== Zymomonas mobilis ZMO1788 – Uncharacterized protein ==

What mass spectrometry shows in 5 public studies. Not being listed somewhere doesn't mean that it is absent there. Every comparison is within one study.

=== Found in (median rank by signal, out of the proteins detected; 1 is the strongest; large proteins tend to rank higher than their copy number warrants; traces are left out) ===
- cultured cells — #1000 of 1600 (2 studies, 980 to 1100)

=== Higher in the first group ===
- cell pellets of Zymomonas mobilis ZM4 expressing Caulobacter crescentus glycosyl hydrolase GH3; cellobiose-adapted growth vs glucose growth: 1.8x (n=3)
- Zymomonas mobilis ZM4 cells grown in rich medium with glucose; aerobic vs anaerobic growth, rich medium, growth phase: 2.1x (n=3)
- Zymomonas mobilis ZM4 cells grown in rich medium with glucose; aerobic vs anaerobic growth, rich medium, stationary phase: 1.9x (n=3)
- anaerobic minimal-medium cultures of Zymomonas mobilis ZM4 grown on glucose; 6 h vs first sample during ammonium-limited shift to N2 fixation: 1.7x (n=3)

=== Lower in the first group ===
- extracellular fraction (culture supernatant) of Zymomonas mobilis ZM4 expressing Caulobacter crescentus glycosyl hydrolase GH3; cellobiose-adapted growth vs glucose growth: 7.9x (n=3)
- extracellular fraction (culture supernatant) of Zymomonas mobilis ZM4 expressing Caulobacter crescentus glycosyl hydrolase GH3; sucrose-adapted growth vs glucose growth: 3.8x (n=3)
- Zymomonas mobilis ZM4 cultures grown anaerobically; 0.15 M isobutanol vs untreated minimal medium: 3.2x (n=4)